Pseudomonas aeruginosa PA0487, Probable molybdenum transport regulator

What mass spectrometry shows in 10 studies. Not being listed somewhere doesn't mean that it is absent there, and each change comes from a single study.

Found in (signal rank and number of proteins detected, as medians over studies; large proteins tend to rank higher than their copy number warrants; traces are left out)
  cultured cells (Pseudomonas aeruginosa with Pseudomonas phage WCHPA-P1) | #740 of 3400 (1 study)
  cultured cells (Pseudomonas aeruginosa with Pseudomonas phage phiKZ) | #1500 of 3000 (2 studies, 1100 to 2000)
  cultured cells | #1600 of 3300 (7 studies, 950 to 1900)

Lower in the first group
  Pseudomonas aeruginosa clinical isolate LESB58 grown in cation-adjusted Mueller-Hinton broth | piperacillin (4 h) vs untreated 4 h control | 1.5x (n=4)

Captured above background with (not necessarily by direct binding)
  probe-labelled, biotin-enriched proteins from Pseudomonas aeruginosa PAO1 cells | heme probe IW39 vs DMSO, cells grown in minimal medium | 2.6x (n=4)